== Mei1 (Meiosis inhibitor protein 1) in Mus musculus [Q9D4I2] ==

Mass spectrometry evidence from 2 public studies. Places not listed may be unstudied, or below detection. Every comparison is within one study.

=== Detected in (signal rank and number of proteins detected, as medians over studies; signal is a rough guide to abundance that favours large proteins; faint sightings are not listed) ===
* urine  no. 360 of 580 (1 study)
* spermatocytes  no. 4400 of 7000 (1 study)

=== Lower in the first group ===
* zygotene vs leptotene spermatocytes [sorted male germ cells from mouse testis]: 2.7-fold (n=3)